Oryza sativa Os03g0787300 DnaJ like protein

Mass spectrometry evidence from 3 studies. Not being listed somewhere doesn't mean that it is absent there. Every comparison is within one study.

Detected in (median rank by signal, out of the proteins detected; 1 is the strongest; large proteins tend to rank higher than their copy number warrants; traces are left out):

cultured cells: #530 of 1900 (1 study)
seed: #990 of 6000 (1 study)
leaf: #1900 of 7700 (2 studies, 1300 to 2500)

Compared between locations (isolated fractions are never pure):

seed vs leaf [Oryza sativa]: 1.6× higher (n=3)